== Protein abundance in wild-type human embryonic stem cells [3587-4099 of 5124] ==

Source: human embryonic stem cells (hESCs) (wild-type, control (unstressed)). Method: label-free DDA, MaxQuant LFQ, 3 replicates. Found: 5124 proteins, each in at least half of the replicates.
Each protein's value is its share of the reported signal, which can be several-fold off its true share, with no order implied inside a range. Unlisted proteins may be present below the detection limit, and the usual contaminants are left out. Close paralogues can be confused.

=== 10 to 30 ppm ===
* AAGAB – Alpha- and gamma-adaptin-binding protein p34
* AAK1 – AP2-associated protein kinase 1
* AAMP – Angio-associated migratory cell protein
* ABCB7 – Iron-sulfur clusters transporter ABCB7, mitochondrial
* ABCF3 – ATP-binding cassette sub-family F member 3
* ABHD12 – Lysophosphatidylserine lipase ABHD12
* ABHD16A – Phosphatidylserine lipase ABHD16A
* ABHD17B – Alpha/beta hydrolase domain-containing protein 17B
* ACOT8 – Acyl-coenzyme A thioesterase 8
* ACTR10 – Actin-related protein 10
* ACTR5 – Actin-related protein 5
* ACY1 – Aminoacylase-1
* ADAM17 – Disintegrin and metalloproteinase domain-containing protein 17
* ADK – Adenosine kinase
* AEBP2 – Zinc finger protein AEBP2
* AFM – Afamin
* AGTPBP1 – Cytosolic carboxypeptidase 1
* AK6 – Adenylate kinase isoenzyme 6
* ALG1 – Chitobiosyldiphosphodolichol beta-mannosyltransferase
* ALG6 – Dolichyl pyrophosphate Man9GlcNAc2 alpha-1,3-glucosyltransferase
* ANKRD28 – Serine/threonine-protein phosphatase 6 regulatory ankyrin repeat subunit A
* ANO10 – Anoctamin-10
* ANO6 – Anoctamin-6
* AP3S1 – AP-3 complex subunit sigma-1
* APTX – Aprataxin
* ARHGEF10 – Rho guanine nucleotide exchange factor 10
* ARHGEF12 – Rho guanine nucleotide exchange factor 12
* ARID4B – AT-rich interactive domain-containing protein 4B
* ARIH1 – E3 ubiquitin-protein ligase ARIH1
* ARL6IP4 – ADP-ribosylation factor-like protein 6-interacting protein 4
* ARL8A – ADP-ribosylation factor-like protein 8A
* ARMC10 – Armadillo repeat-containing protein 10
* ARPP19 – cAMP-regulated phosphoprotein 19
* AS3MT – Arsenite methyltransferase
* ASCC1 – Activating signal cointegrator 1 complex subunit 1
* ATAD5 – ATPase family AAA domain-containing protein 5
* ATG7 – Ubiquitin-like modifier-activating enzyme ATG7
* ATP2C1 – Calcium-transporting ATPase type 2C member 1
* ATPAF2 – ATP synthase mitochondrial F1 complex assembly factor 2
* ATXN7L3B – Ataxin-7-like protein 3B
* B3GNT7 – UDP-GlcNAc:betaGal beta-1,3-N-acetylglucosaminyltransferase 7
* B4GALT4 – Beta-1,4-galactosyltransferase 4
* BABAM1 – BRISC and BRCA1-A complex member 1
* BAG3 – BAG family molecular chaperone regulator 3
* BAG5 – BAG family molecular chaperone regulator 5
* BCL2L1 – Bcl-2-like protein 1
* BCL7C – B-cell CLL/lymphoma 7 protein family member C
* BID – BH3-interacting domain death agonist
* BLVRB – Flavin reductase (NADPH)
* BPHL – Serine hydrolase BPHL
* BPNT1 – 3'(2'),5'-bisphosphate nucleotidase 1
* BPNT2 – Golgi-resident adenosine 3',5'-bisphosphate 3'-phosphatase
* BRAT1 – Integrator complex assembly factor BRAT1
* BRK1 – Protein BRICK1
* BRMS1 – Breast cancer metastasis-suppressor 1
* BROX – BRO1 domain-containing protein BROX
* C12orf57 – Protein C10
* C1D – Nuclear nucleic acid-binding protein C1D
* C8orf33 – UPF0488 protein C8orf33
* C9orf78 – Splicing factor C9orf78
* CAAP1 – Caspase activity and apoptosis inhibitor 1
* CACTIN – Splicing factor Cactin
* CAMK2G/CAMK2B – Calcium/calmodulin-dependent protein kinase type II subunit gamma
* CAMSAP3 – Calmodulin-regulated spectrin-associated protein 3
* CAPN2 – Calpain-2 catalytic subunit
* CARMIL1 – F-actin-uncapping protein LRRC16A
* CASP6 – Caspase-6
* CAVIN1 – Caveolae-associated protein 1
* CBR3 – Carbonyl reductase [NADPH] 3
* CC2D1A – Coiled-coil and C2 domain-containing protein 1A
* CCDC59 – Thyroid transcription factor 1-associated protein 26
* CCDC9 – Coiled-coil domain-containing protein 9
* CCNB2 – G2/mitotic-specific cyclin-B2
* CCS – Copper chaperone for superoxide dismutase
* CD109 – CD109 antigen
* CDC25C – M-phase inducer phosphatase 3
* CDC34 – Ubiquitin-conjugating enzyme E2 R1
* CDC42BPA – Serine/threonine-protein kinase MRCK alpha
* CDCA5 – Sororin
* CDCA7 – Cell division cycle-associated protein 7
* CDH2 – Cadherin-2
* CDIPT – CDP-diacylglycerol--inositol 3-phosphatidyltransferase
* CDK13 – Cyclin-dependent kinase 13
* CDK5RAP1 – Mitochondrial tRNA methylthiotransferase CDK5RAP1
* CDS2 – Phosphatidate cytidylyltransferase 2
* CEMIP2 – Cell surface hyaluronidase CEMIP2
* CENPH – Centromere protein H
* CFDP1 – Craniofacial development protein 1
* CGGBP1 – CGG triplet repeat-binding protein 1
* CHCHD1 – Small ribosomal subunit protein mS37
* CHEK1 – Serine/threonine-protein kinase Chk1
* CHMP4A – Charged multivesicular body protein 4a
* CHMP5 – Charged multivesicular body protein 5
* CHMP6 – Charged multivesicular body protein 6
* CKS2 – Cyclin-dependent kinases regulatory subunit 2
* CLK2 – Dual specificity protein kinase CLK2
* CLN5 – Bis(monoacylglycero)phosphate synthase CLN5
* CLP1 – Polyribonucleotide 5'-hydroxyl-kinase Clp1
* CMBL – Carboxymethylenebutenolidase homolog
* CNMD – Leukocyte cell-derived chemotaxin 1
* CNNM3 – Metal transporter CNNM3
* CNOT6 – CCR4-NOT transcription complex subunit 6
* CNPY4 – Protein canopy homolog 4
* COA3 – Cytochrome c oxidase assembly factor 3 homolog, mitochondrial
* COBL – Protein cordon-bleu
* COL1A1 – Collagen alpha-1(I) chain
* COL4A1/COL4A5 – Collagen alpha-1(IV) chain
* COPS7A – COP9 signalosome complex subunit 7a
* COQ8A – Atypical kinase COQ8A, mitochondrial
* COQ9 – Ubiquinone biosynthesis protein COQ9, mitochondrial
* CPS1 – Carbamoyl-phosphate synthase [ammonia], mitochondrial
* CRELD2 – Protein disulfide isomerase CRELD2
* CSK – Tyrosine-protein kinase CSK
* CSNK1G3 – Casein kinase I isoform gamma-3
* CTNNAL1 – Alpha-catulin
* CWF19L1 – CWF19-like protein 1
* CXCL12 – Stromal cell-derived factor 1
* CYB5R1 – NADH-cytochrome b5 reductase 1
* CYTH2/CYTH3 – Cytohesin-2
* DCK – Deoxycytidine kinase
* DCP1A – mRNA-decapping enzyme 1A
* DCTN3 – Dynactin subunit 3
* DCXR – L-xylulose reductase
* DHPS – Deoxyhypusine synthase
* DIAPH3 – Protein diaphanous homolog 3
* DIPK2A – Divergent protein kinase domain 2A
* DIS3L2 – DIS3-like exonuclease 2
* DLGAP4 – Disks large-associated protein 4
* DMXL1 – DmX-like protein 1
* DNAAF10 – Dynein axonemal assembly factor 10
* DNAJC17 – DnaJ homolog subfamily C member 17
* DOCK6 – Dedicator of cytokinesis protein 6
* DPH5 – Diphthine methyl ester synthase
* DPP9 – Dipeptidyl peptidase 9
* DROSHA – Ribonuclease 3
* DSCC1 – Sister chromatid cohesion protein DCC1
* DTD1 – D-aminoacyl-tRNA deacylase 1
* DUSP11 – RNA/RNP complex-1-interacting phosphatase
* DUSP23 – Dual specificity protein phosphatase 23
* DYM – Dymeclin
* ECD – Protein ecdysoneless homolog
* EIF1AD – Probable RNA-binding protein EIF1AD
* EIF2D – Eukaryotic translation initiation factor 2D
* ELAVL2/ELAVL4 – ELAV-like protein 2
* ELMOD2 – ELMO domain-containing protein 2
* EMC6 – ER membrane protein complex subunit 6
* EOGT – EGF domain-specific O-linked N-acetylglucosamine transferase
* EPS8L2 – Epidermal growth factor receptor kinase substrate 8-like protein 2
* ERLEC1 – Endoplasmic reticulum lectin 1
* EXD2 – Exonuclease 3'-5' domain-containing protein 2
* EXOC6B – Exocyst complex component 6B
* EXT2 – Exostosin-2
* FAM114A2 – Protein FAM114A2
* FAM83F – Protein FAM83F
* FARS2 – Phenylalanine--tRNA ligase, mitochondrial
* FBXL18 – F-box/LRR-repeat protein 18
* FBXO7 – F-box only protein 7
* FECH – Ferrochelatase, mitochondrial
* FHIP2A – FHF complex subunit HOOK interacting protein 2A
* FLVCR1 – Choline/ethanolamine transporter FLVCR1
* FNBP4 – Formin-binding protein 4
* FOXK2 – Forkhead box protein K2
* FRMD8/FRMD8P1 – FERM domain-containing protein 8
* FSAF1 – 40S small subunit processome assembly factor 1
* FSIP2 – Fibrous sheath-interacting protein 2
* FTO – Alpha-ketoglutarate-dependent dioxygenase FTO
* GABARAPL2 – Gamma-aminobutyric acid receptor-associated protein-like 2
* GABRB3/GABRB1/GABRB2 – Gamma-aminobutyric acid receptor subunit beta-3
* GALNS – N-acetylgalactosamine-6-sulfatase
* GAP43 – Neuromodulin
* GATAD1 – GATA zinc finger domain-containing protein 1
* GATB – Glutamyl-tRNA(Gln) amidotransferase subunit B, mitochondrial
* GBA2 – Non-lysosomal glucosylceramidase
* GCLM – Glutamate--cysteine ligase regulatory subunit
* GFM2 – Ribosome-releasing factor 2, mitochondrial
* GID8 – Glucose-induced degradation protein 8 homolog
* GLTP – Glycolipid transfer protein
* GLUL – Glutamine synthetase
* GMEB1 – Glucocorticoid modulatory element-binding protein 1
* GMNN – Geminin
* GNB4 – Guanine nucleotide-binding protein subunit beta-4
* GNG10 – Guanine nucleotide-binding protein G(I)/G(S)/G(O) subunit gamma-10
* GNG5 – Guanine nucleotide-binding protein G(I)/G(S)/G(O) subunit gamma-5
* GPATCH8 – G patch domain-containing protein 8
* GPHN – Gephyrin
* GPN1 – GPN-loop GTPase 1
* GRPEL2 – GrpE protein homolog 2, mitochondrial
* GSE1 – Genetic suppressor element 1
* GSKIP – GSK3B-interacting protein
* GTF2E2 – Transcription initiation factor IIE subunit beta
* GTF2H1 – General transcription factor IIH subunit 1
* GYG2 – Glycogenin-2
* H1-0 – Histone H1.0
* HARS2 – Histidine--tRNA ligase, mitochondrial
* HDDC2 – 5'-deoxynucleotidase HDDC2
* HDHD2 – Haloacid dehalogenase-like hydrolase domain-containing protein 2
* HEBP2 – Heme-binding protein 2
* HELZ – Probable helicase with zinc finger domain
* HGH1 – Protein HGH1 homolog
* HMG20A – High mobility group protein 20A
* HMGN1 – Non-histone chromosomal protein HMG-14
* HOOK1 – Protein Hook homolog 1
* HS2ST1 – Heparan sulfate 2-O-sulfotransferase 1
* HSPA4L – Heat shock 70 kDa protein 4L
* HYCC1 – Hyccin
* IDH3G – Isocitrate dehydrogenase [NAD] subunit gamma, mitochondrial
* IDO1 – Indoleamine 2,3-dioxygenase 1
* IFT25 – Intraflagellar transport protein 25 homolog
* IGBP1 – Immunoglobulin-binding protein 1
* IMPDH1 – Inosine-5'-monophosphate dehydrogenase 1
* INF2 – Inverted formin-2
* INO80 – Chromatin-remodeling ATPase INO80
* INPP5K – Inositol polyphosphate 5-phosphatase K
* IQSEC2 – IQ motif and SEC7 domain-containing protein 2
* IRF2BP1 – Interferon regulatory factor 2-binding protein 1
* ISCA1 – Iron-sulfur cluster assembly 1 homolog, mitochondrial
* ISCA2 – Iron-sulfur cluster assembly 2 homolog, mitochondrial
* ISG20L2 – Interferon-stimulated 20 kDa exonuclease-like 2
* ITGA2 – Integrin alpha-2
* ITM2B – Integral membrane protein 2B
* KANSL3 – KAT8 regulatory NSL complex subunit 3
* KDM6A – Lysine-specific demethylase 6A
* KDSR – 3-ketodihydrosphingosine reductase
* KIF15 – Kinesin-like protein KIF15
* KLC2 – Kinesin light chain 2
* KYAT1 – Kynurenine--oxoglutarate transaminase 1
* LAD1 – Ladinin-1
* LCMT1 – Leucine carboxyl methyltransferase 1
* LMCD1 – LIM and cysteine-rich domains protein 1
* LONP2 – Lon protease homolog 2, peroxisomal
* LPCAT4 – Lysophospholipid acyltransferase LPCAT4
* LRCH4 – Leucine-rich repeat and calponin homology domain-containing protein 4
* LRIG1 – Leucine-rich repeats and immunoglobulin-like domains protein 1
* LRRC1 – Leucine-rich repeat-containing protein 1
* LRRC8A – Volume-regulated anion channel subunit LRRC8A
* MAN2C1 – Alpha-mannosidase 2C1
* MAP2K3 – Dual specificity mitogen-activated protein kinase kinase 3
* MAP2K4 – Dual specificity mitogen-activated protein kinase kinase 4
* MAPK8/MAPK10 – Mitogen-activated protein kinase 8
* MAPKAPK3 – MAP kinase-activated protein kinase 3
* MARS2 – Methionine--tRNA ligase, mitochondrial
* MBTD1 – MBT domain-containing protein 1
* MECR – Enoyl-[acyl-carrier-protein] reductase, mitochondrial
* MED20 – Mediator of RNA polymerase II transcription subunit 20
* MED27 – Mediator of RNA polymerase II transcription subunit 27
* MEMO1 – Protein MEMO1
* MEN1 – Menin
* METTL9 – Protein-L-histidine N-pros-methyltransferase
* MIA2 – Melanoma inhibitory activity protein 2
* MICAL1 – [F-actin]-monooxygenase MICAL1
* MIEF1 – Mitochondrial ribosome and complex I assembly factor AltMIEF1
* MKLN1 – Muskelin
* MLLT1 – Protein ENL
* MMAB – Corrinoid adenosyltransferase MMAB
* MMGT1 – ER membrane protein complex subunit 5
* MMP15 – Matrix metalloproteinase-15
* MMTAG2 – Multiple myeloma tumor-associated protein 2
* MON2 – Protein MON2 homolog
* MPHOSPH6 – M-phase phosphoprotein 6
* MPP1 – 55 kDa erythrocyte membrane protein
* MPP2 – MAGUK p55 subfamily member 2
* MRGBP – MRG/MORF4L-binding protein
* MRI1 – Methylthioribose-1-phosphate isomerase
* MRPL18 – Large ribosomal subunit protein uL18m
* MRPL35 – Large ribosomal subunit protein bL35m
* MRPL51 – Large ribosomal subunit protein mL51
* MRPL52 – Large ribosomal subunit protein mL52
* MRPS11 – Small ribosomal subunit protein uS11m
* MRPS18A – Large ribosomal subunit protein mL66
* MRS2 – Magnesium transporter MRS2 homolog, mitochondrial
* MSH3 – DNA mismatch repair protein Msh3
* MTFR1 – Mitochondrial fission regulator 1
* MTG1 – Mitochondrial ribosome-associated GTPase 1
* MTIF2 – Translation initiation factor IF-2, mitochondrial
* MTMR1 – Phosphatidylinositol-3-phosphate phosphatase MTMR1
* MTX3 – Metaxin-3
* MYADM – Myeloid-associated differentiation marker
* N4BP2 – NEDD4-binding protein 2
* NAA40 – N-alpha-acetyltransferase 40
* NAPRT – Nicotinate phosphoribosyltransferase
* NCAPD3 – Condensin-2 complex subunit D3
* NCAPG2 – Condensin-2 complex subunit G2
* NCK1 – SH2/SH3 adapter protein NCK1
* NCS1 – Neuronal calcium sensor 1
* NDUFA11 – NADH dehydrogenase [ubiquinone] 1 alpha subcomplex subunit 11
* NEMF – Ribosome quality control complex subunit NEMF
* NFYC – Nuclear transcription factor Y subunit gamma
* NHSL3 – NHS-like protein 3
* NIT1 – Deaminated glutathione amidase
* NOTCH3 – Neurogenic locus notch homolog protein 3
* NPAT – Protein NPAT
* NRF1 – Nuclear respiratory factor 1
* NSMCE4A – Non-structural maintenance of chromosomes element 4 homolog A
* NT5DC3 – 5'-nucleotidase domain-containing protein 3
* NUBP2 – Cytosolic Fe-S cluster assembly factor NUBP2
* NUDCD3 – NudC domain-containing protein 3
* OARD1 – ADP-ribose glycohydrolase OARD1
* OGFR – Opioid growth factor receptor
* OIP5 – Protein Mis18-beta
* OLFM2 – Noelin-2
* OSBPL10 – Oxysterol-binding protein-related protein 10
* OSBPL11 – Oxysterol-binding protein-related protein 11
* OTUD4 – OTU domain-containing protein 4
* OXA1L – Mitochondrial inner membrane protein OXA1L
* P4HA2 – Prolyl 4-hydroxylase subunit alpha-2
* PAAF1 – Proteasomal ATPase-associated factor 1
* PAPOLG – Poly(A) polymerase gamma
* PARG – Poly(ADP-ribose) glycohydrolase
* PARP2 – Poly [ADP-ribose] polymerase 2
* PATL1 – Protein PAT1 homolog 1
* PCGF2 – Polycomb group RING finger protein 2
* PCGF6 – Polycomb group RING finger protein 6
* PCYOX1L – Prenylcysteine oxidase 1-like
* PDCD2L – Programmed cell death protein 2-like
* PDE6D – Retinal rod rhodopsin-sensitive cGMP 3',5'-cyclic phosphodiesterase subunit delta
* PEX1 – Peroxisomal ATPase PEX1
* PEX3 – Peroxisomal biogenesis factor 3
* PHACTR4 – Phosphatase and actin regulator 4
* PHF10 – PHD finger protein 10
* PHF2 – Lysine-specific demethylase PHF2
* PHLDB2 – Pleckstrin homology-like domain family B member 2
* PHYH – Phytanoyl-CoA dioxygenase, peroxisomal
* PIAS1 – E3 SUMO-protein ligase PIAS1
* PIGS – GPI-anchor transamidase component PIGS
* PIGT – GPI-anchor transamidase component PIGT
* PIP4K2B – Phosphatidylinositol 5-phosphate 4-kinase type-2 beta
* PITPNA – Phosphatidylinositol transfer protein alpha isoform
* PLD2 – Phospholipase D2
* PLPP3 – Phospholipid phosphatase 3
* PLXNB1 – Plexin-B1
* PNISR – Arginine/serine-rich protein PNISR
* POFUT2 – GDP-fucose protein O-fucosyltransferase 2
* POLR2K – DNA-directed RNA polymerases I, II, and III subunit RPABC4
* POLR3E – DNA-directed RNA polymerase III subunit RPC5
* POLR3G – DNA-directed RNA polymerase III subunit RPC7
* POM121C – Nuclear envelope pore membrane protein POM 121C
* POMP – Proteasome maturation protein
* PON2 – Serum paraoxonase/arylesterase 2
* PPP1R18 – Phostensin
* PPP4R1 – Serine/threonine-protein phosphatase 4 regulatory subunit 1
* PREB – Guanine nucleotide-exchange factor SEC12
* PREPL – Prolyl endopeptidase-like
* PRKAG1 – 5'-AMP-activated protein kinase subunit gamma-1
* PROCR – Endothelial protein C receptor
* PRPF18 – Pre-mRNA-splicing factor 18
* PRPF39 – Pre-mRNA-processing factor 39
* PRPSAP1 – Phosphoribosyl pyrophosphate synthase-associated protein 1
* PRUNE1 – Exopolyphosphatase PRUNE1
* PSRC1 – Proline/serine-rich coiled-coil protein 1
* PTDSS1 – Phosphatidylserine synthase 1
* PTDSS2 – Phosphatidylserine synthase 2
* PTPRG – Receptor-type tyrosine-protein phosphatase gamma
* PUDP – Pseudouridine-5'-phosphatase
* QSOX2 – Sulfhydryl oxidase 2
* RAB12 – Ras-related protein Rab-12
* RAB31/RAB22A – Ras-related protein Rab-31
* RAB33B – Ras-related protein Rab-33B
* RAB3A – Ras-related protein Rab-3A
* RAB43 – Ras-related protein Rab-43
* RAB4A – Ras-related protein Rab-4A
* RAD18 – E3 ubiquitin-protein ligase RAD18
* RAF1 – RAF proto-oncogene serine/threonine-protein kinase
* RAMAC – RNA guanine-N7 methyltransferase activating subunit
* RAP1GDS1 – Rap1 GTPase-GDP dissociation stimulator 1
* RARS2 – Probable arginine--tRNA ligase, mitochondrial
* RASAL2 – Ras GTPase-activating protein nGAP
* RBM24/RBM38 – RNA-binding protein 24
* RBMS1 – RNA-binding motif, single-stranded-interacting protein 1
* RBMS2 – RNA-binding motif, single-stranded-interacting protein 2
* RCC1L – RCC1-like G exchanging factor-like protein
* RCOR1 – REST corepressor 1
* RELCH – RAB11 binding and LisH domain, coiled-coil and HEAT repeat containing
* RFLNB – Refilin-B
* RHPN2 – Rhophilin-2
* RIOK1 – Serine/threonine-protein kinase RIO1
* RIOX2 – Ribosomal oxygenase 2
* RNF214 – RING finger protein 214
* RNPC3 – RNA-binding region-containing protein 3
* RPP14 – Ribonuclease P protein subunit p14
* RRM2B – Ribonucleoside-diphosphate reductase subunit M2 B
* RUFY1 – RUN and FYVE domain-containing protein 1
* RUNX1T1/CBFA2T3 – Protein CBFA2T1
* RWDD1 – RWD domain-containing protein 1
* SALL1 – Sal-like protein 1
* SAMD1 – Sterile alpha motif domain-containing protein 1
* SCAF8 – SR-related and CTD-associated factor 8
* SCAMP1 – Secretory carrier-associated membrane protein 1
* SCARB1 – Scavenger receptor class B member 1
* SDHC – Succinate dehydrogenase cytochrome b560 subunit, mitochondrial
* SENP1 – Sentrin-specific protease 1
* SEPTIN3 – Neuronal-specific septin-3
* SETD1A – Histone-lysine N-methyltransferase SETD1A
* SGO2 – Shugoshin 2
* SHOC2 – Leucine-rich repeat protein SHOC-2
* SIRT3 – NAD-dependent protein deacetylase sirtuin-3, mitochondrial
* SKP2 – S-phase kinase-associated protein 2
* SLC12A4/SLC12A6 – Solute carrier family 12 member 4
* SLC12A9 – Solute carrier family 12 member 9
* SLC30A1 – Proton-coupled zinc antiporter SLC30A1
* SLC4A1AP – Kanadaptin
* SLC4A2 – Anion exchange protein 2
* SLF1 – SMC5-SMC6 complex localization factor protein 1
* SLMAP – Sarcolemmal membrane-associated protein
* SMAD5 – Mothers against decapentaplegic homolog 5
* SMG6 – Telomerase-binding protein EST1A
* SMG8 – Nonsense-mediated mRNA decay factor SMG8
* SMYD5 – Protein-lysine N-trimethyltransferase SMYD5
* SNAP29 – Synaptosomal-associated protein 29
* SNAPIN – SNARE-associated protein Snapin
* SNIP1 – Smad nuclear-interacting protein 1
* SNX12 – Sorting nexin-12
* SNX17 – Sorting nexin-17
* SNX4 – Sorting nexin-4
* SP1 – Transcription factor Sp1
* SPAG5 – Sperm-associated antigen 5
* SPTBN2 – Spectrin beta chain, non-erythrocytic 2
* SRCAP – Helicase SRCAP
* SREK1 – Splicing regulatory glutamine/lysine-rich protein 1
* SRPK2 – SRSF protein kinase 2
* SS18 – Protein SSXT
* ST14 – Suppressor of tumorigenicity 14 protein
* STAM2 – Signal transducing adapter molecule 2
* STEEP1 – STING ER exit protein
* STK38L – Serine/threonine-protein kinase 38-like
* STX12 – Syntaxin-12
* TAB1 – TGF-beta-activated kinase 1 and MAP3K7-binding protein 1
* TAF4 – Transcription initiation factor TFIID subunit 4
* TAF7 – Transcription initiation factor TFIID subunit 7
* TAF9/TAF9B – Transcription initiation factor TFIID subunit 9
* TAOK1 – Serine/threonine-protein kinase TAO1
* TBC1D17 – TBC1 domain family member 17
* TBC1D23 – TBC1 domain family member 23
* TBPL1 – TATA box-binding protein-like 1
* TCF12 – Transcription factor 12
* TCF25 – Ribosome quality control complex subunit TCF25
* TCN2 – Transcobalamin-2
* TDP1 – Tyrosyl-DNA phosphodiesterase 1
* TDRP – Testis development-related protein
* TEAD3 – Transcriptional enhancer factor TEF-5
* TEAD4 – Transcriptional enhancer factor TEF-3
* TENT4B – Terminal nucleotidyltransferase 4B
* TET1 – Methylcytosine dioxygenase TET1
* THADA – tRNA (32-2'-O)-methyltransferase regulator THADA
* TIMM10 – Mitochondrial import inner membrane translocase subunit Tim10
* TIMMDC1 – Complex I assembly factor TIMMDC1, mitochondrial
* TINAGL1 – Tubulointerstitial nephritis antigen-like
* TIPRL – TIP41-like protein
* TK1 – Thymidine kinase, cytosolic
* TLE3 – Transducin-like enhancer protein 3
* TMEM165 – Putative divalent cation/proton antiporter TMEM165
* TMEM30A – Cell cycle control protein 50A
* TMX3 – Protein disulfide-isomerase TMX3
* TOP3B – DNA topoisomerase 3-beta-1
* TOR1A – Torsin-1A
* TOR1AIP2 – Torsin-1A-interacting protein 2
* TOR1B – Torsin-1B
* TPRKB – EKC/KEOPS complex subunit TPRKB
* TPRN – Taperin
* TRAPPC8 – Trafficking protein particle complex subunit 8
* TRIM32 – E3 ubiquitin-protein ligase TRIM32
* TRIM56 – E3 ubiquitin-protein ligase TRIM56
* TRIOBP – TRIO and F-actin-binding protein
* TRIP4 – Activating signal cointegrator 1
* TRMT61A – tRNA (adenine(58)-N(1))-methyltransferase catalytic subunit TRMT61A
* TRUB1 – Pseudouridylate synthase TRUB1
* TTC27 – Tetratricopeptide repeat protein 27
* TTC4 – Tetratricopeptide repeat protein 4
* TTI1 – TELO2-interacting protein 1 homolog
* TUBGCP3 – Gamma-tubulin complex component 3
* TYMS – Thymidylate synthase
* UACA – Uveal autoantigen with coiled-coil domains and ankyrin repeats
* UBE2J2 – Ubiquitin-conjugating enzyme E2 J2
* UBE2T – Ubiquitin-conjugating enzyme E2 T
* UBP1 – Upstream-binding protein 1
* UBR1 – E3 ubiquitin-protein ligase UBR1
* UNC119B – Protein unc-119 homolog B
* URM1 – Ubiquitin-related modifier 1
* USP19 – Ubiquitin carboxyl-terminal hydrolase 19
* USP32 – Ubiquitin carboxyl-terminal hydrolase 32
* USP8 – Ubiquitin carboxyl-terminal hydrolase 8
* VAMP8 – Vesicle-associated membrane protein 8
* VCPIP1 – Deubiquitinating protein VCPIP1
* VPS13C – Intermembrane lipid transfer protein VPS13C
* VPS16 – Vacuolar protein sorting-associated protein 16 homolog
* VPS26B – Vacuolar protein sorting-associated protein 26B
* VPS28 – Vacuolar protein sorting-associated protein 28 homolog
* VPS39 – Vam6/Vps39-like protein
* VPS4B – Vacuolar protein sorting-associated protein 4B
* VPS51 – Vacuolar protein sorting-associated protein 51 homolog
* VRK3 – Serine/threonine-protein kinase VRK3
* VTI1B – Vesicle transport through interaction with t-SNAREs homolog 1B
* VWA1 – von Willebrand factor A domain-containing protein 1
* VWA5A – von Willebrand factor A domain-containing protein 5A
* WASH3P/WASH2P/WASH6P/… – Putative WAS protein family homolog 3
* WDCP – WD repeat and coiled-coil-containing protein
* WDR59 – GATOR2 complex protein WDR59
* WRAP53 – Telomerase Cajal body protein 1
* XIAP – E3 ubiquitin-protein ligase XIAP
* XPNPEP3 – Xaa-Pro aminopeptidase 3
* XRN1 – 5'-3' exoribonuclease 1
* YIF1B – Protein YIF1B
* YRDC – Threonylcarbamoyl-AMP synthase
* ZBTB2 – Zinc finger and BTB domain-containing protein 2
* ZFP36L1 – mRNA decay activator protein ZFP36L1
* ZMAT2 – Zinc finger matrin-type protein 2
* ZNF219 – Zinc finger protein 219
* ZNF451 – E3 SUMO-protein ligase ZNF451
* ZNF496 – Zinc finger protein 496
* ZNF579 – Zinc finger protein 579
* ZNF598 – E3 ubiquitin-protein ligase ZNF598
* ZNF609 – Zinc finger protein 609
* ZNHIT3 – Zinc finger HIT domain-containing protein 3
* ZNRD2 – Protein ZNRD2